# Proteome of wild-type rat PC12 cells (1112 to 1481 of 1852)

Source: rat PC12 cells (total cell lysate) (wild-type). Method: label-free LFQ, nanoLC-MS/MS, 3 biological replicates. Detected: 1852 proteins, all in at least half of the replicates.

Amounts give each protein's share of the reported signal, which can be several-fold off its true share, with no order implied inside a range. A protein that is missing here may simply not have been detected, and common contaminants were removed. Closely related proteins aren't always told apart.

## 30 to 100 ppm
Ddx39a, ATP-dependent RNA helicase DDX39A
Exosc9, Exosome complex component RRP45
Fbxo3, F-box only protein 3
Ikbkg, NF-kappa-B essential modulator
Ina, Alpha-internexin
Kcnab2, Voltage-gated potassium channel subunit beta-2
Mtor, Serine/threonine-protein kinase mTOR
Ppp1r11, E3 ubiquitin-protein ligase PPP1R11
Vps25, Vacuolar protein-sorting-associated protein 25

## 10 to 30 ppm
Aak1, AP2-associated protein kinase 1
Aasdhppt, L-aminoadipate-semialdehyde dehydrogenase-phosphopantetheinyl transferase
Abcc3, ATP-binding cassette sub-family C member 3
Abi1, Abl interactor 1
Acbd3, Golgi resident protein GCP60
Acbd6, Acyl-CoA-binding domain-containing protein 6
Aco2, Aconitate hydratase, mitochondrial
Acyp2, Acylphosphatase-2
Adprm, Manganese-dependent ADP-ribose/CDP-alcohol diphosphatase
Akt2, RAC-beta serine/threonine-protein kinase
Akt3, RAC-gamma serine/threonine-protein kinase
Aktip, AKT-interacting protein
Amdhd2, N-acetylglucosamine-6-phosphate deacetylase
Anapc5, Anaphase-promoting complex subunit 5
Ankzf1, tRNA endonuclease ANKZF1
Apba1, Amyloid-beta A4 precursor protein-binding family A member 1
Arfgap1, ADP-ribosylation factor GTPase-activating protein 1
Arfip2, Arfaptin-2
Arhgef37, Rho guanine nucleotide exchange factor 37
Arhgef7, Rho guanine nucleotide exchange factor 7
Armc9, LisH domain-containing protein ARMC9
Armt1, Damage-control phosphatase ARMT1
Arnt2, Aryl hydrocarbon receptor nuclear translocator 2
As3mt, Arsenite methyltransferase
Atg5, Autophagy protein 5
Atp5f1a, ATP synthase F(1) complex subunit alpha, mitochondrial
Atp5f1b, ATP synthase F(1) complex catalytic subunit beta, mitochondrial
Atp6v1f, V-type proton ATPase subunit F
B2m, Beta-2-microglobulin
Babam1, BRISC and BRCA1-A complex member 1
Babam2, BRISC and BRCA1-A complex member 2
Baiap2, BAR/IMD domain-containing adapter protein 2
Banf1, Barrier-to-autointegration factor
Basp1, Brain acid soluble protein 1
Bcl2l1, Bcl-2-like protein 1
Becn1, Beclin-1
Bid, BH3-interacting domain death agonist
Bloc1s6, Biogenesis of lysosome-related organelles complex 1 subunit 6
Bmp3, Bone morphogenetic protein 3
Bysl, Bystin
Capg, Macrophage-capping protein
Casp2, Caspase-2
Cat, Catalase
Cc2d1a, Coiled-coil and C2 domain-containing protein 1A
Cc2d1b, Coiled-coil and C2 domain-containing protein 1B
Cfap36, Cilia- and flagella-associated protein 36
Chd5, Chromodomain-helicase-DNA-binding protein 5
Chm, Rab proteins geranylgeranyltransferase component A 1
Chmp3, Charged multivesicular body protein 3
Ciao1, Probable cytosolic iron-sulfur protein assembly protein CIAO1
Ciao3, Cytosolic iron-sulfur assembly component 3
Cirbp, Cold-inducible RNA-binding protein
Clu, Clusterin
Cmss1, Protein CMSS1
Commd3, COMM domain-containing protein 3
Commd5, COMM domain-containing protein 5
Coro1a, Coronin-1A
Cps1, Carbamoyl-phosphate synthase [ammonia], mitochondrial
Cpz, Carboxypeptidase Z
Csnk1d, Casein kinase I isoform delta
Cst3, Cystatin-C
Ctnnbl1, Beta-catenin-like protein 1
Cuta, Protein CutA
Cwc27, Spliceosome-associated protein CWC27 homolog
Dbn1, Drebrin
Dcaf11, DDB1- and CUL4-associated factor 11
Dcaf8, DDB1- and CUL4-associated factor 8
Dcxr, L-xylulose reductase
Ddx25, ATP-dependent RNA helicase DDX25
Ddx4, Probable ATP-dependent RNA helicase DDX4
Derpc, Decreased expression in renal and prostate cancer protein
Dhps, Deoxyhypusine synthase
Dhx30, ATP-dependent RNA helicase DHX30
Dhx36, ATP-dependent DNA/RNA helicase DHX36
Dlgap4, Disks large-associated protein 4
Dnajb11, DnaJ homolog subfamily B member 11
Dnajb6, DnaJ homolog subfamily B member 6
Dnajc10, DnaJ homolog subfamily C member 10
Dpcd, Protein DPCD
Dpp7, Dipeptidyl peptidase 2
Dut, Deoxyuridine 5'-triphosphate nucleotidohydrolase
Edf1, Endothelial differentiation-related factor 1
Efhd2, EF-hand domain-containing protein D2
Eif2ak4, eIF-2-alpha kinase GCN2
Eif2d, Eukaryotic translation initiation factor 2D
Elmo3, Engulfment and cell motility protein 3
Elp6, Elongator complex protein 6
Emc8, ER membrane protein complex subunit 8
Eml5, Echinoderm microtubule-associated protein-like 5
Enoph1, Enolase-phosphatase E1
Epcam, Epithelial cell adhesion molecule
Epn1, Epsin-1
Erc1, ELKS/Rab6-interacting/CAST family member 1
Erp29, Endoplasmic reticulum resident protein 29
Exoc6, Exocyst complex component 6
Fabp3, Fatty acid-binding protein, heart
Fah, Fumarylacetoacetase
Fam98a, Protein FAM98A
Fbl, rRNA 2'-O-methyltransferase fibrillarin
Fmr1, Fragile X messenger ribonucleoprotein 1
Fnbp1l, Formin-binding protein 1-like
Fra10ac1, Protein FRA10AC1 homolog
Frmd8, FERM domain-containing protein 8
Gab2, GRB2-associated-binding protein 2
Gabarapl2, Gamma-aminobutyric acid receptor-associated protein-like 2
Gak, Cyclin-G-associated kinase
Gbp2, Guanylate-binding protein 2
Gdap2, Ganglioside-induced differentiation-associated-protein 2
Glul, Glutamine synthetase
Gnas, Guanine nucleotide-binding protein G(s) subunit alpha isoforms XLas
Gnb5, Guanine nucleotide-binding protein subunit beta-5
Golga4, Golgin subfamily A member 4
Gorasp2, Golgi reassembly-stacking protein 2
Gpn3, GPN-loop GTPase 3
Gpx1, Glutathione peroxidase 1
Grk3, G protein-coupled receptor kinase 3
Grwd1, Glutamate-rich WD repeat-containing protein 1
Gtf2i, General transcription factor II-I
Gyg1, Glycogenin-1
Hat1, Histone acetyltransferase type B catalytic subunit
Hexim1, Protein HEXIM1
Hmbs, Porphobilinogen deaminase
Hmga1, High mobility group protein HMG-I/HMG-Y
Hmgn2, Non-histone chromosomal protein HMG-17
Hpca, Neuron-specific calcium-binding protein hippocalcin
Hps6, BLOC-2 complex member HPS6
Hspa9, Stress-70 protein, mitochondrial
Hspbap1, HSPB1-associated protein 1
Hspd1, 60 kDa heat shock protein, mitochondrial
Hspe1, 10 kDa heat shock protein, mitochondrial
Huwe1, E3 ubiquitin-protein ligase HUWE1
Idi1, Isopentenyl-diphosphate Delta-isomerase 1
Igfbp6, Insulin-like growth factor-binding protein 6
Impa2, Inositol monophosphatase 2
Inpp4a, Inositol polyphosphate-4-phosphatase type I A
Inppl1, Phosphatidylinositol 3,4,5-trisphosphate 5-phosphatase 2
Ipo13, Importin-13
Irf2bpl, Probable E3 ubiquitin-protein ligase IRF2BPL
Itpr3, Inositol 1,4,5-trisphosphate-gated calcium channel ITPR3
Itsn1, Intersectin-1
Jmjd6, Bifunctional arginine demethylase and lysyl-hydroxylase JMJD6
Katnal1, Katanin p60 ATPase-containing subunit A-like 1
Keap1, Kelch-like ECH-associated protein 1
Kif21b, Kinesin-like protein KIF21B
Kif3c, Kinesin-like protein KIF3C
Kif5a, Kinesin heavy chain isoform 5A
Kif5c, Kinesin heavy chain isoform 5C
Klc4, Kinesin light chain 4
Kpna1, Importin subunit alpha-5
Lactb2, Endoribonuclease LACTB2
Larp7, La-related protein 7
Ldhb, L-lactate dehydrogenase B chain
Ldlr, Low-density lipoprotein receptor
Lhpp, Phospholysine phosphohistidine inorganic pyrophosphate phosphatase
Lig1, DNA ligase 1
Llgl1, Lethal(2) giant larvae protein homolog 1
Lrrfip2, Leucine-rich repeat flightless-interacting protein 2
Ltv1, Protein LTV1 homolog
Lypla1, Acyl-protein thioesterase 1
Lypla2, Acyl-protein thioesterase 2
Lzic, Protein LZIC
Lztfl1, Leucine zipper transcription factor-like protein 1
M6pr, Cation-dependent mannose-6-phosphate receptor
Map2, Microtubule-associated protein 2
Map2k5, Dual specificity mitogen-activated protein kinase kinase 5
Mast1, Microtubule-associated serine/threonine-protein kinase 1
Mcrip1, Mapk-regulated corepressor-interacting protein 1
Mecp2, Methyl-CpG-binding protein 2
Mitd1, MIT domain-containing protein 1
Morf4l1, Mortality factor 4-like protein 1
Mpped2, Metallophosphoesterase MPPED2
Msra, Mitochondrial peptide methionine sulfoxide reductase
Mtpn, Myotrophin
Myo9b, Unconventional myosin-IXb
Naa35, N-alpha-acetyltransferase 35, NatC auxiliary subunit
Napa, Alpha-soluble NSF attachment protein
Naprt, Nicotinate phosphoribosyltransferase
Ncbp1, Nuclear cap-binding protein subunit 1
Ncdn, Neurochondrin
Ndrg4, Protein NDRG4
Nefl, Neurofilament light polypeptide
Nfatc2ip, NFATC2-interacting protein
Ngly1, Peptide-N(4)-(N-acetyl-beta-glucosaminyl)asparagine amidase
Nop16, Nucleolar protein 16
Nr3c1, Glucocorticoid receptor
Nubp1, Cytosolic Fe-S cluster assembly factor NUBP1
Nubp2, Cytosolic Fe-S cluster assembly factor NUBP2
Nudt2, Bis(5'-nucleosyl)-tetraphosphatase [asymmetrical]
Nudt21, Cleavage and polyadenylation specificity factor subunit 5
Nup88, Nuclear pore complex protein Nup88
Ocrl, Inositol polyphosphate 5-phosphatase OCRL
Oxr1, Oxidation resistance protein 1
Pank4, 4'-phosphopantetheine phosphatase
Parg, Poly(ADP-ribose) glycohydrolase
Pc, Pyruvate carboxylase, mitochondrial
Pdcl3, Phosducin-like protein 3
Pde4dip, Myomegalin
Pdpk1, 3-phosphoinositide-dependent protein kinase 1
Pds5a, Sister chromatid cohesion protein PDS5 homolog A
Pea15, Astrocytic phosphoprotein PEA-15
Pfkfb2, 6-phosphofructo-2-kinase/fructose-2,6-bisphosphatase 2
Pggt1b, Geranylgeranyl transferase type-1 subunit beta
Pgpep1, Pyroglutamyl-peptidase 1
Phaf1, Phagosome assembly factor 1
Phax, Phosphorylated adapter RNA export protein
Pi4ka, Phosphatidylinositol 4-kinase alpha
Pick1, PRKCA-binding protein
Pik3c3, Phosphatidylinositol 3-kinase catalytic subunit type 3
Pip4k2b, Phosphatidylinositol 5-phosphate 4-kinase type-2 beta
Plcb4, 1-phosphatidylinositol 4,5-bisphosphate phosphodiesterase beta-4
Plcg1, 1-phosphatidylinositol 4,5-bisphosphate phosphodiesterase gamma-1
Pola1, DNA polymerase alpha catalytic subunit
Polb, DNA polymerase beta
Pold1, DNA polymerase delta catalytic subunit
Pold2, DNA polymerase delta subunit 2
Polr2e, DNA-directed RNA polymerases I, II, and III subunit RPABC1
Pou2f1/Pou2f3, POU domain, class 2, transcription factor 1
Ppat, Amidophosphoribosyltransferase
Ppp1cc, Serine/threonine-protein phosphatase PP1-gamma catalytic subunit
Ppp1r14b, Protein phosphatase 1 regulatory subunit 14B
Ppp3cb, Serine/threonine-protein phosphatase 2B catalytic subunit beta isoform
Ppp3r1, Calcineurin subunit B type 1
Ppp4c, Serine/threonine-protein phosphatase 4 catalytic subunit
Pqbp1, Polyglutamine-binding protein 1
Prkab1, 5'-AMP-activated protein kinase subunit beta-1
Prkag1, 5'-AMP-activated protein kinase subunit gamma-1
Prkar2b, cAMP-dependent protein kinase type II-beta regulatory subunit
Prkce, Protein kinase C epsilon type
Prkd2, Serine/threonine-protein kinase D2
Prmt3, Protein arginine N-methyltransferase 3
Prpf6, Pre-mRNA-processing factor 6
Prune2, Protein prune homolog 2
Prxl2b, Prostamide/prostaglandin F synthase
Psmf1, Proteasome inhibitor PI31 subunit
Pter, N-acetyltaurine hydrolase
Pxk, PX domain-containing protein kinase-like protein
Q5U2Q3, Ester hydrolase C11orf54 homolog
Qtrt1, Queuine tRNA-ribosyltransferase catalytic subunit 1
Rab12, Ras-related protein Rab-12
Rab28, Ras-related protein Rab-28
Rab34, Ras-related protein Rab-34
Rab3gap1, Rab3 GTPase-activating protein catalytic subunit
Rab4b, Ras-related protein Rab-4B
Rabepk, Rab9 effector protein with kelch motifs
Rabggtb, Geranylgeranyl transferase type-2 subunit beta
Rae1, mRNA export factor
Ralgapb, Ral GTPase-activating protein subunit beta
Rap1b, Ras-related protein Rap-1b
Rbm22, Pre-mRNA-splicing factor RBM22
Rbmxrtl, RNA-binding motif protein, X chromosome retrogene-like
Recql, ATP-dependent DNA helicase Q1
Rem2, GTP-binding protein REM 2
Rfc2, Replication factor C subunit 2
Rgs7, Regulator of G-protein signaling 7
Rida, 2-iminobutanoate/2-iminopropanoate deaminase
Rilpl1, RILP-like protein 1
Rnaseh2a, Ribonuclease H2 subunit A
Rnaseh2b, Ribonuclease H2 subunit B
Rnf114, E3 ubiquitin-protein ligase RNF114
Rnf123, E3 ubiquitin-protein ligase RNF123
Rock1, Rho-associated protein kinase 1
Rogdi, Protein rogdi homolog
Rpap1, RNA polymerase II-associated protein 1
Rpl36a, Large ribosomal subunit protein eL42
Rrm2, Ribonucleoside-diphosphate reductase subunit M2
RT1-Aw2, Class I histocompatibility antigen, Non-RT1.A alpha-1 chain
Sar1b, Small COPII coat GTPase SAR1B
Sbno1, Protein strawberry notch homolog 1
Scamp1, Secretory carrier-associated membrane protein 1
Scly, Selenocysteine lyase
Sdcbp, Syntenin-1
Septin10, Septin-10
Septin3, Neuronal-specific septin-3
Sf3a2, Splicing factor 3A subunit 2
Sh3gl1, Endophilin-A2
Sh3gl3, Endophilin-A3
Shc1, SHC-transforming protein 1
Shoc2, Leucine-rich repeat protein SHOC-2
Slc18a1, Chromaffin granule amine transporter
Smad2/Smad3, Mothers against decapentaplegic homolog 2
Smad4, Mothers against decapentaplegic homolog 4
Smc3, Structural maintenance of chromosomes protein 3
Smu1, WD40 repeat-containing protein SMU1
Smug1, Single-strand selective monofunctional uracil-DNA glycosylase
Snap29, Synaptosomal-associated protein 29
Snf8, Vacuolar-sorting protein SNF8
Snrk, SNF-related serine/threonine-protein kinase
Snu13, NHP2-like protein 1
Snupn, Snurportin-1
Snx17, Sorting nexin-17
Spast, Spastin
Spg21, Maspardin
Sqstm1, Sequestosome-1
Sra1, Steroid receptor RNA activator 1
Ssh3, Protein phosphatase Slingshot homolog 3
Ssu72, RNA polymerase II subunit A C-terminal domain phosphatase SSU72
Stambp, STAM-binding protein
Strn, Striatin
Sult2b1, Sulfotransferase 2B1
Sumo3, Small ubiquitin-related modifier 3
Sytl4, Synaptotagmin-like protein 4
Szrd1, SUZ RNA-binding domain-containing
Tagln, Transgelin
Taok1, Serine/threonine-protein kinase TAO1
Tbce, Tubulin-specific chaperone E
Tbcel, Tubulin-specific chaperone cofactor E-like protein
Tcp11l2, T-complex protein 11-like protein 2
Tdp1, Tyrosyl-DNA phosphodiesterase 1
Thnsl2, Threonine synthase-like 2
Thtpa, Thiamine-triphosphatase
Thy1, Thy-1 membrane glycoprotein
Tle3/Tle4, Transducin-like enhancer protein 3
Tmed10, Transmembrane emp24 domain-containing protein 10
Tmed9, Transmembrane emp24 domain-containing protein 9
Tmod2, Tropomodulin-2
Tpm1, Tropomyosin alpha-1 chain
Tpmt, Thiopurine S-methyltransferase
Trafd1, TRAF-type zinc finger domain-containing protein 1
Tram1, Translocating chain-associated membrane protein 1
Trappc13, Trafficking protein particle complex subunit 13
Trim3, Tripartite motif-containing protein 3
Trip12, E3 ubiquitin-protein ligase TRIP12
Trmt10a, tRNA methyltransferase 10 homolog A
Tsc1, Hamartin
Tsc2, Tuberin
Tsc22d4, TSC22 domain family protein 4
Ttc9c, Tetratricopeptide repeat protein 9C
Ttl, Tubulin--tyrosine ligase
Txndc9, Thioredoxin domain-containing protein 9
Txnip, Thioredoxin-interacting protein
Ube2b, Ubiquitin-conjugating enzyme E2 B
Ube2f, NEDD8-conjugating enzyme UBE2F
Ube2g1, Ubiquitin-conjugating enzyme E2 G1
Ubtf, Nucleolar transcription factor 1
Ufc1, Ubiquitin-fold modifier-conjugating enzyme 1
Ugdh, UDP-glucose 6-dehydrogenase
Unc119, Protein unc-119 homolog A
Usp10, Ubiquitin carboxyl-terminal hydrolase 10
Vamp3, Vesicle-associated membrane protein 3
Vamp7, Vesicle-associated membrane protein 7
Vps33b, Vacuolar protein sorting-associated protein 33B
Wasl, Actin nucleation-promoting factor WASL
Wdr5, WD repeat-containing protein 5
Wdr81, WD repeat-containing protein 81
Wdr91, WD repeat-containing protein 91
Wipi2, WD repeat domain phosphoinositide-interacting protein 2
Wnk1, Serine/threonine-protein kinase WNK1
Ybx3, Y-box-binding protein 3
Yy2, Transcription factor YY2
Znf622, Cytoplasmic 60S subunit biogenesis factor ZNF622

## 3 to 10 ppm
Ferry3, FERRY endosomal RAB5 effector complex subunit 3
Gaa, Lysosomal alpha-glucosidase
Hpcal1, Hippocalcin-like protein 1
Khk, Ketohexokinase
Kidins220, Kinase D-interacting substrate of 220 kDa
Nup54, Nuclear pore complex protein Nup54
Osbpl1a, Oxysterol-binding protein-related protein 1
Pola2, DNA polymerase alpha subunit B
Prkci, Protein kinase C iota type
Tfrc, Transferrin receptor protein 1
Trappc2l, Trafficking protein particle complex subunit 2-like protein